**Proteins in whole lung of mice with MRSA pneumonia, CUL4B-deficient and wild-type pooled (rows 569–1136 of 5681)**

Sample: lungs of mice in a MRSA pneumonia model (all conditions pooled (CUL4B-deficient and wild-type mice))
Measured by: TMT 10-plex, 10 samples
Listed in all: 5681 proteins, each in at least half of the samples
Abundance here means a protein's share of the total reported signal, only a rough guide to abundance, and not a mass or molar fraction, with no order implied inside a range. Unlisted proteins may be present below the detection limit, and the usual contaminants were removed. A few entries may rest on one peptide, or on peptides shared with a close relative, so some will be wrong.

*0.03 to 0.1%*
Gene name	Protein
Acaa1a	3-ketoacyl-CoA thiolase A, peroxisomal
Acad9	Complex I assembly factor ACAD9, mitochondrial
Acin1	Apoptotic chromatin condensation inducer in the nucleus
Acot2	Acyl-coenzyme A thioesterase 2, mitochondrial
Acot7	Cytosolic acyl coenzyme A thioester hydrolase
Acox1	Peroxisomal acyl-coenzyme A oxidase 1
Acsf2	Medium-chain acyl-CoA ligase ACSF2, mitochondrial
Acss1	Acetyl-coenzyme A synthetase 2-like, mitochondrial
Ada	Adenosine deaminase
Afm	Afamin
Agl	Glycogen debrancher
Ago2	Protein argonaute-2
Ahcyl2	Putative adenosylhomocysteinase 3
Ahnak2	AHNAK nucleoprotein 2
Ak1	Adenylate kinase isoenzyme 1
Ak2	Adenylate kinase 2, mitochondrial
Akap13	A-kinase anchor protein 13
Akap5	A-kinase anchor protein 5
Akr1c14	3-alpha-hydroxysteroid dehydrogenase type 1
Ambp	Protein AMBP
Ankfy1	Rabankyrin-5
Ankrd44	Serine/threonine-protein phosphatase 6 regulatory ankyrin repeat subunit B
Ap1b1	AP complex subunit beta
Apex1	DNA repair nuclease/redox regulator APEX1
Apobr	Apolipoprotein B receptor
Apoe	Apolipoprotein E
Arhgap1	Rho GTPase-activating protein 1
Arpc2	Actin-related protein 2/3 complex subunit 2
Arpc3	Actin-related protein 2/3 complex subunit 3
Arpc5	Actin-related protein 2/3 complex subunit 5
Asl	Argininosuccinate lyase
Ass1	Argininosuccinate synthase
Atg7	Ubiquitin-like modifier-activating enzyme ATG7
Atox1	Copper transport protein ATOX1
Atp1a1	Sodium/potassium-transporting ATPase subunit alpha-1
Atp2a3	Calcium-transporting ATPase
Atp5pb	ATP synthase peripheral stalk subunit b, mitochondrial
Bcam	Basal cell adhesion molecule
Bcat2	Branched-chain-amino-acid aminotransferase, mitochondrial
Blmh	Bleomycin hydrolase
Blvrb	Flavin reductase (NADPH)
Bpnt1	3'(2'),5'-bisphosphate nucleotidase 1
C8b	Complement component C8 beta chain
C9	Complement component C9
Cad	CAD protein
Calm2	Calmodulin-2
Calu	Calumenin
Camk2d	Calcium/calmodulin-dependent protein kinase
Camp	Cathelicidin antimicrobial peptide
Capg	Macrophage-capping protein
Cast	Calpastatin
Cbr3	Carbonyl reductase [NADPH] 3
Cd2ap	CD2-associated protein
Ckap4	Cytoskeleton-associated protein 4
Clic3	Chloride intracellular channel protein 3
Cmpk2	UMP-CMP kinase 2, mitochondrial
Cnn3	Calponin-3
Copb1	Coatomer subunit beta
Copg1	Coatomer subunit gamma-1
Coro1b	Coronin-1B
Cpne1	Copine-1
Crip2	Cysteine-rich protein 2
Csde1	Cold shock domain-containing protein E1
Csk	Tyrosine-protein kinase CSK
Ctsb	Cathepsin B
Ctsh	Pro-cathepsin H
Cul3	Cullin-3
Cybb	NADPH oxidase 2
Cyfip1	Cytoplasmic FMR1-interacting protein 1
Cyp2b10	Cytochrome P450
Cyp4b1	Cytochrome P450 4B1
Dbi	Acyl-CoA-binding protein
Dbnl	Drebrin-like protein
Dctn2	Dynactin subunit 2
Ddt	D-dopachrome decarboxylase
Ddx21	Nucleolar RNA helicase 2
Diaph1	Protein diaphanous homolog 1
Dnaja2	DnaJ homolog subfamily A member 2
Dnajc8	DnaJ homolog subfamily C member 8
Dnpep	Aspartyl aminopeptidase
Dpep1	Dipeptidase 1
Dync1i2	Cytoplasmic dynein 1 intermediate chain 2
Ech1	Delta(3,5)-Delta(2,4)-dienoyl-CoA isomerase, mitochondrial
Eci2	Enoyl-CoA delta isomerase 2
Eef1b	Elongation factor 1-beta
Eef1d	Elongation factor 1-delta
Efemp1	EGF-containing fibulin-like extracellular matrix protein 1
Eftud2	116 kDa U5 small nuclear ribonucleoprotein component
Egfr	Epidermal growth factor receptor
Eif2s2	Eukaryotic translation initiation factor 2 subunit 2
Eif3c	Eukaryotic translation initiation factor 3 subunit C
Eif3d	Eukaryotic translation initiation factor 3 subunit D
Eif3i	Eukaryotic translation initiation factor 3 subunit I
Eif3j2	Eukaryotic translation initiation factor 3 subunit J-B
Eif5	Eukaryotic translation initiation factor 5
Elavl1	ELAV-like protein 1
Eps15	Epidermal growth factor receptor substrate 15
Erp29	Endoplasmic reticulum resident protein 29
Fabp5	Fatty acid-binding protein 5
Farsb	Phenylalanine--tRNA ligase beta subunit
Fdps	Farnesyl pyrophosphate synthase
Fermt3	Fermitin family homolog 3
Fetub	Fetuin-B
Fkbp3	Peptidyl-prolyl cis-trans isomerase FKBP3
Fn1	Fibronectin
Fth1	Ferritin heavy chain
Fubp1	Far upstream element-binding protein 1
Gars1	Glycine--tRNA ligase
Gatd3	Glutamine amidotransferase-like class 1 domain-containing protein 3, mitochondrial
Gbp2	Guanylate-binding protein 2
Gbp7	Guanylate-binding protein 7
Glul	Glutamine synthetase
Gm45713	60S ribosomal protein L13a
Gnb2	Guanine nucleotide-binding protein G(I)/G(S)/G(T) subunit beta-2
Got1	Aspartate aminotransferase, cytoplasmic
Gpd1l	Glycerol-3-phosphate dehydrogenase 1-like protein
Gpd2	Glycerol-3-phosphate dehydrogenase, mitochondrial
Gspt1	Eukaryotic peptide chain release factor GTP-binding subunit ERF3A
Gstp1	Glutathione S-transferase P 1
Gstt1	Glutathione S-transferase theta-1
Gucy1a1	Guanylate cyclase soluble subunit alpha-1
Gucy1b1	Guanylate cyclase soluble subunit beta-1
Gyg	Glycogenin
Gys1	Glycogen [starch] synthase, muscle
H2-D1	H-2 class I histocompatibility antigen, D-B alpha chain
H6pd	GDH/6PGL endoplasmic bifunctional protein
Hars1	Histidine--tRNA ligase, cytoplasmic
Hck	Tyrosine-protein kinase HCK
Hibch	3-hydroxyisobutyryl-CoA hydrolase, mitochondrial
Hk3	Hexokinase-3
Hnrnpf	Heterogeneous nuclear ribonucleoprotein F
Hnrnpll	Heterogeneous nuclear ribonucleoprotein L-like
Hprt1	Hypoxanthine-guanine phosphoribosyltransferase
Hsd11b1	11-beta-hydroxysteroid dehydrogenase 1
Hsd17b10	17beta-hydroxysteroid dehydrogenase type 10/short chain L-3-hydroxyacyl-CoA dehydrogenase
Hsd17b4	Peroxisomal multifunctional enzyme type 2
Iars2	Isoleucine--tRNA ligase, mitochondrial
Idh3b	Isocitrate dehydrogenase
Ifi47	GTP-binding protein
Ighg2b	Immunoglobulin heavy constant gamma 2B
Ilf3	Interleukin enhancer-binding factor 3
Immt	MICOS complex subunit Mic60
Impdh2	Inosine-5'-monophosphate dehydrogenase 2
Ipo5	Importin-5
Itih2	Inter-alpha-trypsin inhibitor heavy chain H2
Jup	Junction plakoglobin
Kif13b	Kinesin family member 13B
Klkb1	Plasma kallikrein
Krt18	Keratin, type I cytoskeletal 18
Krt7	Keratin, type II cytoskeletal 7
Lgals1	Galectin-1
Lmcd1	LIM and cysteine-rich domains protein 1
Lonp1	Lon protease homolog, mitochondrial
Lrpprc	Leucine-rich PPR motif-containing protein, mitochondrial
Lrrc59	Leucine-rich repeat-containing protein 59
Lrrfip1	Leucine-rich repeat flightless-interacting protein 1
Magi3	Membrane-associated guanylate kinase inverted 3
Manf	Armet protein
Maoa	Amine oxidase [flavin-containing] A
Mapk1	Mitogen-activated protein kinase 1
Mapre1	Microtubule-associated protein RP/EB family member 1
Marcks	Myristoylated alanine-rich C-kinase substrate
Mat2a	S-adenosylmethionine synthase isoform type-2
Matr3	Matrin-3
Mcam	Cell surface glycoprotein MUC18
Mccc1	Methylcrotonoyl-CoA carboxylase subunit alpha, mitochondrial
Mccc2	Methylcrotonoyl-CoA carboxylase beta chain, mitochondrial
Mmp9	Matrix metalloproteinase-9
Mmut	Methylmalonyl-CoA mutase, mitochondrial
Myh1	Myosin-1
Myl3	Myosin light chain 3
Myl9	Myosin regulatory light polypeptide 9
Nans	N-acetylneuraminate-9-phosphate synthase
Nars1	Asparagine--tRNA ligase, cytoplasmic
Ncf2	Neutrophil cytosol factor 2
Ncf4	Neutrophil cytosol factor 4
Nckap1	Nck-associated protein 1
Nes	Nestin
Nherf1	Na(+)/H(+) exchange regulatory cofactor NHE-RF1
Niban2	Protein Niban 2
Nid1	Nidogen-1
Nit1	Deaminated glutathione amidase
Nmt1	Glycylpeptide N-tetradecanoyltransferase 1
Nono	Non-POU domain-containing octamer-binding protein
Nrdc	Nardilysin
Nucb1	Nucleobindin-1
Nudc	Nuclear migration protein nudC
Ogn	Mimecan
Ola1	Obg-like ATPase 1
Oplah	5-oxoprolinase
Pafah1b1	Platelet-activating factor acetylhydrolase IB subunit beta
Paics	Bifunctional phosphoribosylaminoimidazole carboxylase/phosphoribosylaminoimidazole succinocarboxamide synthetase
Pald1	Paladin
Pcbp1	Poly(rC)-binding protein 1
Pck2	Phosphoenolpyruvate carboxykinase (GTP)
Pcna	Proliferating cell nuclear antigen
Pde5a	Phosphodiesterase
Pdlim1	PDZ and LIM domain protein 1
Pdlim5	PDZ and LIM domain protein 5
Pfas	Phosphoribosylformylglycinamidine synthase
Pfkl	ATP-dependent 6-phosphofructokinase, liver type
Pgam2	Phosphoglycerate mutase 2
Pgm3	Phosphoacetylglucosamine mutase
Pgp	Glycerol-3-phosphate phosphatase
Phb1	Prohibitin 1
Pitrm1	Presequence protease, mitochondrial
Plaa	Phospholipase A-2-activating protein
Plbd1	Phospholipase B-like
Plin3	Perilipin-3
Pnkp	Bifunctional polynucleotide phosphatase/kinase
Postn	Periostin
Ppib	Peptidyl-prolyl cis-trans isomerase B
Ppid	Peptidyl-prolyl cis-trans isomerase D
Ppm1g	Protein phosphatase 1G
Ppp1ca	Serine/threonine-protein phosphatase PP1-alpha catalytic subunit
Ppp2ca	Serine/threonine-protein phosphatase 2A catalytic subunit alpha isoform
Ppp3ca	Protein phosphatase 3 catalytic subunit alpha
Prelp	Prolargin
Prkaca	cAMP-dependent protein kinase catalytic subunit alpha
Prkcd	Protein kinase C delta type
Prkg1	cGMP-dependent protein kinase 1
Psma1	Proteasome subunit alpha type-1
Psma3	Proteasome subunit alpha type-3
Psmc4	26S proteasome regulatory subunit 6B
Psmc6	26S proteasome regulatory subunit 10B
Psmd12	26S proteasome non-ATPase regulatory subunit 12
Psme2	Proteasome activator complex subunit 2
Ptgr1	Prostaglandin reductase 1
Ptgr2	Prostaglandin reductase 2
Ptpn11	Tyrosine-protein phosphatase non-receptor type 11
Puf60	Poly(U)-binding-splicing factor PUF60
Pura	Transcriptional activator protein Pur-alpha
Purb	Transcriptional regulator protein Pur-beta
Q91V76	Ester hydrolase C11orf54 homolog
Qdpr	Dihydropteridine reductase
Qsox1	Sulfhydryl oxidase 1
Rab18	Ras-related protein Rab-18
Rab2a	Ras-related protein Rab-2A
Rab5c	Ras-related protein Rab-5C
Rad23b	UV excision repair protein RAD23 homolog B
Rai14	Ankycorbin
Rars1	Arginine--tRNA ligase, cytoplasmic
Rbp1	Retinol-binding protein 1
Rcsd1	CapZ-interacting protein
Rigi	Antiviral innate immune response receptor RIG-I
Rpl10	60S ribosomal protein L10
Rpl10a	Ribosomal protein
Rpl21	Large ribosomal subunit protein eL21
Rpl23	Large ribosomal subunit protein uL14
Rpl24	Large ribosomal subunit protein eL24
Rpl5	Large ribosomal subunit protein uL18
Rpl6	Large ribosomal subunit protein eL6
Rps11	Small ribosomal subunit protein uS17
Rps12	40S ribosomal protein S12
Rps15a	Small ribosomal subunit protein uS8
Rps16	Small ribosomal subunit protein uS9
Rps17	Small ribosomal subunit protein eS17
Rps18	Small ribosomal subunit protein uS13
Rps19	Small ribosomal subunit protein eS19
Rps6ka1	Ribosomal protein S6 kinase
Rps8	Small ribosomal subunit protein eS8
Rps9	Small ribosomal subunit protein uS4
Rpsa	Small ribosomal subunit protein uS2
Ruvbl1	RuvB-like 1
Ruvbl2	RuvB-like 2
Safb	Scaffold attachment factor B1
Sarg	Specifically androgen-regulated gene protein
Sbds	Ribosome maturation protein SBDS
Sdha	Succinate dehydrogenase [ubiquinone] flavoprotein subunit, mitochondrial
Sdhb	Succinate dehydrogenase [ubiquinone] iron-sulfur subunit, mitochondrial
Sec14l4	SEC14-like protein 4
Septin8	Septin
Septin9	Septin-9
Serpina3m	Serine protease inhibitor A3M
Serping1	Plasma protease C1 inhibitor
Serpinh1	Serpin H1
Sf3a1	Splicing factor 3A subunit 1
Sf3b2	Splicing factor 3B subunit 2
Sf3b3	Splicing factor 3B subunit 3
Slc25a4	ADP/ATP translocase 1
Slc4a1	Band 3 anion transport protein
Smc1a	Structural maintenance of chromosomes protein 1A
Snca	Alpha-synuclein
Snx1	Sorting nexin-1
Spag9	C-Jun-amino-terminal kinase-interacting protein 4
Sptb	Spectrin beta chain
Sqor	Sulfide:quinone oxidoreductase, mitochondrial
Srrt	Serrate RNA effector molecule homolog
Stat3	Signal transducer and activator of transcription 3
Stk4	Serine/threonine-protein kinase 4
Stmn1	Stathmin
Strap	Serine-threonine kinase receptor-associated protein
Suclg1	Succinate--CoA ligase [ADP/GDP-forming] subunit alpha, mitochondrial
Suclg2	Succinate--CoA ligase [GDP-forming] subunit beta, mitochondrial
Syne1	Nesprin-1
Thop1	Thimet oligopeptidase
Tmpo	Lamina-associated polypeptide 2, isoforms alpha/zeta
Tpt1	Translationally-controlled tumor protein
Tst	Thiosulfate sulfurtransferase
Ttc38	Tetratricopeptide repeat protein 38
Ttn	Titin
Ttr	Transthyretin
Tubb5	Tubulin beta-5 chain
Twf2	Twinfilin-2
Txnl1	Thioredoxin-like protein 1
Uap1l1	UDP-N-acetylhexosamine pyrophosphorylase-like protein 1
Uba2	SUMO-activating enzyme subunit 2
Ube2l3	Ubiquitin-conjugating enzyme E2 L3
Ugdh	UDP-glucose 6-dehydrogenase
Uqcrc2	Cytochrome b-c1 complex subunit 2, mitochondrial
Usp14	Ubiquitin carboxyl-terminal hydrolase 14
Usp9x	Ubiquitinyl hydrolase 1
Vapa	Vesicle-associated membrane protein-associated protein A
Vasp	Vasodilator-stimulated phosphoprotein
Vps35	Vacuolar protein sorting-associated protein 35
Vwf	von Willebrand factor
Xrn2	5'-3' exoribonuclease 2
Ywhab	14-3-3 protein beta/alpha
Ywhaq	14-3-3 protein theta

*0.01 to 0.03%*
Gene	Protein name
Abcd3	ATP-binding cassette sub-family D member 3
Acat2	Acetyl-CoA acetyltransferase, cytosolic
Acot9	Acyl-coenzyme A thioesterase 9, mitochondrial
Acp1	Low molecular weight phosphotyrosine protein phosphatase
Actl6a	Actin-like protein 6A
Add1	Alpha-adducin
Add3	Gamma-adducin
Adh7	All-trans-retinol dehydrogenase [NAD(+)] ADH7
Adprh	ADP-ribosylhydrolase ARH1
Adsl	Adenylosuccinate lyase
Adss2	Adenylosuccinate synthetase isozyme 2
Aifm1	Apoptosis-inducing factor 1, mitochondrial
Aimp1	Aminoacyl tRNA synthase complex-interacting multifunctional protein 1
Ak3	GTP:AMP phosphotransferase AK3, mitochondrial
Akr1b8	Aldose reductase-related protein 2
Alad	Delta-aminolevulinic acid dehydratase
Aldh3a2	Aldehyde dehydrogenase
Aldh4a1	Delta-1-pyrroline-5-carboxylate dehydrogenase, mitochondrial
Ampd3	AMP deaminase
Ank1	Ankyrin-1
Anxa11	Annexin A11
Anxa4	Annexin A4
Ap2a1	AP-2 complex subunit alpha-1
Ap2m1	AP-2 complex subunit mu
Ap3b1	AP-3 complex subunit beta-1
Api5	Apoptosis inhibitor 5
Apip	Methylthioribulose-1-phosphate dehydratase
Apmap	Adipocyte plasma membrane-associated protein
Apoh	Beta-2-glycoprotein 1
Arhgap25	Rho GTPase-activating protein 25
Arhgef1	Rho guanine nucleotide exchange factor 1
Arl3	ADP-ribosylation factor-like protein 3
Arpc4	Actin-related protein 2/3 complex subunit 4
Arrb1	Beta-arrestin-1
Asrgl1	Isoaspartyl peptidase/L-asparaginase
Atp5pd	ATP synthase peripheral stalk subunit d, mitochondrial
Atp6v1e1	V-type proton ATPase subunit E 1
Bcap31	B-cell receptor-associated protein 31
Bin2	Bridging integrator 2
Capns1	Calpain small subunit 1
Caprin1	Caprin-1
Ccar2	Cell cycle and apoptosis regulator protein 2
Cd36	Platelet glycoprotein 4
Cd93	Complement component C1q receptor
Cfl2	Cofilin-2
Cltb	Clathrin light chain B
Col14a1	Collagen alpha-1(XIV) chain
Comt	Catechol O-methyltransferase
Cops4	COP9 signalosome complex subunit 4
Cox4i1	Cytochrome c oxidase subunit 4 isoform 1, mitochondrial
Crat	Carnitine O-acetyltransferase
Crk	Adapter molecule crk
Ctps1	CTP synthase 1
Cul5	Cullin-5
Dcps	m7GpppX diphosphatase
Dcxr	L-xylulose reductase
Ddah2	Putative hydrolase DDAH2
Ddi2	Protein DDI1 homolog 2
Ddost	Dolichyl-diphosphooligosaccharide--protein glycosyltransferase 48 kDa subunit
Ddx39b	Spliceosome RNA helicase Ddx39b
Dhrs7	Dehydrogenase/reductase SDR family member 7
Dlst	Dihydrolipoyllysine-residue succinyltransferase component of 2-oxoglutarate dehydrogenase complex, mitochondrial
Dnajb4	DnaJ homolog subfamily B member 4
Dync1li2	Cytoplasmic dynein 1 light intermediate chain 2
Eif2s1	Eukaryotic translation initiation factor 2 subunit 1
Eif2s3x	Eukaryotic translation initiation factor 2 subunit 3, X-linked
Eif3e	Eukaryotic translation initiation factor 3 subunit E
Eif4a3	Eukaryotic initiation factor 4A-III
Eif4b	Eukaryotic translation initiation factor 4B
Eif4g2	Eukaryotic translation initiation factor 4 gamma 2
Elmo1	Engulfment and cell motility protein 1
Epb41	Protein 4.1
Ephx2	Bifunctional epoxide hydrolase 2
Eps15l1	Epidermal growth factor receptor substrate 15-like 1
Eps8l2	Epidermal growth factor receptor kinase substrate 8-like protein 2
Ero1a	ERO1-like protein alpha
Erp44	Endoplasmic reticulum resident protein 44
Esyt1	Extended synaptotagmin-1
Ewsr1	RNA-binding protein EWS
Fabp3	Fatty acid-binding protein, heart
Fah	Fumarylacetoacetase
FAM120A	Constitutive coactivator of PPAR-gamma-like protein 1
Fmo3	Flavin-containing monooxygenase 3
Ftl1	Ferritin light chain 1
Gbe1	1,4-alpha-glucan-branching enzyme
Glg1	Golgi apparatus protein 1
Glo1	Lactoylglutathione lyase
Glrx	Glutaredoxin-1
Gmfg	Glia maturation factor gamma
Gmps	GMP synthase [glutamine-hydrolyzing]
Gpx4	Phospholipid hydroperoxide glutathione peroxidase GPX4
Grb2	Growth factor receptor-bound protein 2
Grhpr	Glyoxylate reductase/hydroxypyruvate reductase
Gss	Glutathione synthetase
Gstm5	Glutathione S-transferase Mu 5
Gstz1	Maleylacetoacetate isomerase
Hcfc1	Host cell factor 1
Hnrnpa1	Helix-destabilizing protein
Hp1bp3	Heterochromatin protein 1-binding protein 3
Hpcal1	Hippocalcin-like protein 1
Hspa2	Heat shock-related 70 kDa protein 2
Huwe1	E3 ubiquitin-protein ligase HUWE1
Iah1	Isoamyl acetate-hydrolyzing esterase 1 homolog
Igha	Immunoglobulin heavy constant alpha
Ighg3	Immunoglobulin heavy constant gamma 3
Ilf2	Interleukin enhancer-binding factor 2
Inpp5d	Phosphatidylinositol 3,4,5-trisphosphate 5-phosphatase 1
Isoc1	Isochorismatase domain-containing protein 1
Itih3	Inter-alpha-trypsin inhibitor heavy chain H3
Ktn1	Kinectin
Lgals3	Galectin-3
Lima1	LIM domain and actin-binding protein 1
Lmnb2	Lamin-B2
Lrg1	Leucine-rich HEV glycoprotein
Lsp1	Lymphocyte-specific protein 1
Lyz2	Lysozyme C-2
Mapkapk2	MAP kinase-activated protein kinase 2
Mars1	Methionine--tRNA ligase, cytoplasmic
Me2	NAD-dependent malic enzyme, mitochondrial
Mfap4	Microfibril-associated glycoprotein 4
Mpp1	55 kDa erythrocyte membrane protein
Mt2	Metallothionein-2
Mta2	Metastasis-associated protein MTA2
Mtdh	Protein LYRIC
Mtpn	Myotrophin
Mybbp1a	Myb-binding protein 1A
Myo1f	Myosin-1F-like protein
Naa15	N-alpha-acetyltransferase 15, NatA auxiliary subunit
Nap1l1	Nucleosome assembly protein 1-like 1
Nap1l4	Nap1l4 protein
Ndufa4	Cytochrome c oxidase subunit NDUFA4
Ndufs1	NADH-ubiquinone oxidoreductase 75 kDa subunit, mitochondrial
Ndufv1	NADH dehydrogenase [ubiquinone] flavoprotein 1, mitochondrial
Niban1	Protein Niban 1
Npepl1	Probable aminopeptidase NPEPL1
Nploc4	Nuclear protein localization protein 4 homolog
Nsfl1c	NSFL1 cofactor p47
Nt5e	5'-nucleotidase
Nucb2	Nucleobindin-2
Orm1	Alpha-1-acid glycoprotein 1
Osbp	Oxysterol-binding protein 1
Ostf1	Osteoclast-stimulating factor 1
Parva	Alpha-parvin
Patj	InaD-like protein
Pcbp2	Poly(rC)-binding protein 2
Pdap1	28 kDa heat- and acid-stable phosphoprotein
Pdhx	Pyruvate dehydrogenase protein X component, mitochondrial
Pdlim2	PDZ and LIM domain protein 2
Pea15	Astrocytic phosphoprotein PEA-15
Pfkm	ATP-dependent 6-phosphofructokinase, muscle type
Pgls	6-phosphogluconolactonase
Pgm5	Phosphoglucomutase-like protein 5
Phb2	Prohibitin-2
Phgdh	D-3-phosphoglycerate dehydrogenase
Phpt1	14 kDa phosphohistidine phosphatase
Plin4	Perilipin-4
Polr2a	DNA-directed RNA polymerase subunit
Pon3	Serum paraoxonase/lactonase 3
Ppa2	Inorganic pyrophosphatase 2, mitochondrial
Ppm1a	Protein phosphatase 1A
Ppm1b	Protein phosphatase 1B
Ppm1f	Protein phosphatase 1F
Ppp1r7	Protein phosphatase 1 regulatory subunit 7
Ppp5c	Serine/threonine-protein phosphatase 5
Prdx3	Thioredoxin-dependent peroxide reductase, mitochondrial
Prkar1a	cAMP-dependent protein kinase type I-alpha regulatory subunit
Prkcsh	Glucosidase 2 subunit beta
Prmt1	Protein arginine N-methyltransferase 1
Prrc2c	Protein PRRC2C
Psma2	Proteasome subunit alpha type-2
Psma5	Proteasome subunit alpha type-5
Psmb1	Proteasome subunit beta type-1
Psmb4	Proteasome subunit beta type-4
Psmb5	Proteasome subunit beta type-5
Psmb8	Proteasome subunit beta type-8
Psmd5	26S proteasome non-ATPase regulatory subunit 5
Ptgis	Prostacyclin synthase
Ptgs1	Prostaglandin G/H synthase 1
Ptms	Parathymosin
Ptprc	Receptor-type tyrosine-protein phosphatase C
Qki	KH domain-containing RNA-binding protein QKI
Rab10	Ras-related protein Rab-10
Rab8a	Ras-related protein Rab-8A
Rac2	Ras-related C3 botulinum toxin substrate 2
Raly	RNA-binding protein Raly
Ranbp1	Ran-specific GTPase-activating protein
Rbbp7	Histone-binding protein RBBP7
Rbbp9	Serine hydrolase RBBP9
Rbmx	RNA-binding motif protein, X chromosome
Rhog	Rho-related GTP-binding protein RhoG
Rpl11	Large ribosomal subunit protein uL5
Rpl12	Large ribosomal subunit protein uL11
Rpl13	Large ribosomal subunit protein eL13
Rpl14	Large ribosomal subunit protein eL14
Rpl18	60S ribosomal protein L18
Rpl22	Large ribosomal subunit protein eL22
Rpl27	Large ribosomal subunit protein eL27
Rpl30	Large ribosomal subunit protein eL30
Rpl34	Large ribosomal subunit protein eL34
Rpl35a	Large ribosomal subunit protein eL33
Rpl8	Large ribosomal subunit protein uL2
Rpl9-ps6	60S ribosomal protein L9
Rplp2	Large ribosomal subunit protein P2
Rps5	Small ribosomal subunit protein uS7
Rps7	Small ribosomal subunit protein eS7
Rras	Ras-related protein R-Ras
RTRAF	RNA transcription, translation and transport factor protein
Scfd1	Sec1 family domain-containing protein 1
Sec14l2	SEC14-like protein 2
Serbp1	SERPINE1 mRNA-binding protein 1
Sf1	Splicing factor 1
Sftpa1	Pulmonary surfactant-associated protein A
Skp1	S-phase kinase-associated protein 1
Smarcc2	SWI/SNF complex subunit SMARCC2
Smc3	Structural maintenance of chromosomes protein 3
Snx12	Sorting nexin-12
Snx5	Sorting nexin-5
Sparc	Osteonectin
Spon1	Spondin-1
Sri	Sorcin
Srsf1	Serine/arginine-rich splicing factor 1
Sugt1	Protein SGT1 homolog
Sumo3	Small ubiquitin-related modifier 3
Supt5h	Transcription elongation factor SPT5
Swap70	Switch-associated protein 70
Syne2	Nesprin-2
Synj1	Phosphoinositide 5-phosphatase
Tbcb	Tubulin-folding cofactor B
Tes	Testin
Thrap3	Thyroid hormone receptor-associated protein 3
Tmod1	Tropomodulin-1
Tns2	Tensin-2
Tomm70	Mitochondrial import receptor subunit TOM70
Trim28	Transcription intermediary factor 1-beta
Tsnax	Translin-associated protein X
Txndc17	Thioredoxin domain-containing protein 17
Txndc5	Thioredoxin domain-containing protein 5
Uba3	NEDD8-activating enzyme E1 catalytic subunit
Ube2i	SUMO-conjugating enzyme UBC9
Ube2n	Ubiquitin-conjugating enzyme E2 N
Uso1	General vesicular transport factor p115
Usp15	Ubiquitin carboxyl-terminal hydrolase 15
Usp7	Ubiquitin carboxyl-terminal hydrolase 7
Vav1	Proto-oncogene vav
Vbp1	Prefoldin subunit 3
Vdac3	Non-selective voltage-gated ion channel VDAC3
Vtn	Vitronectin
Wnk1	Serine/threonine-protein kinase WNK1
Xpo1	Exportin-1